== Os01g0803200 (Cysteine proteinase inhibitor 1) in Oryza sativa ==

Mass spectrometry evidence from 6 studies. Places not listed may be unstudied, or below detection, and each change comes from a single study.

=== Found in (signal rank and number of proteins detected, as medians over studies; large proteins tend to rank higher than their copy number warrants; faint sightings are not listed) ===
- seedling  no. 110 of 4200 (1 study)
- shoot  no. 1600 of 4300 (1 study)
- cultured cells  no. 1100 of 1900 (1 study)
- leaf (Oryza sativa with Magnaporthe oryzae)  no. 1300 of 2300 (1 study)
- shoot (Oryza sativa with Rhizoctonia solani)  no. 1900 of 4300 (1 study)
- leaf  no. 2100 of 3800 (2 studies, 300 to 3800)

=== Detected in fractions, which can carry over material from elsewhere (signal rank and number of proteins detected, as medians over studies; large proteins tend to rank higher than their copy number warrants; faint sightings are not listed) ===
- shoot, extracellular vesicles (Oryza sativa with Rhizoctonia solani)  no. 520 of 3300 (1 study)
- shoot, extracellular vesicles  no. 770 of 3900 (1 study)